Salmo salar Apolipoprotein B-100 isoform X1 (apobb.1)

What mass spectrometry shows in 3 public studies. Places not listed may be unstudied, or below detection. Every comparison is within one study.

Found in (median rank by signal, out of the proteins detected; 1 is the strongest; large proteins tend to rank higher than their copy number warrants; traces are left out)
- blood plasma — rank 4 of 370 (1 study)
- blood serum — rank 5 of 440 (1 study)
- skin mucus — rank 290 of 860 (1 study)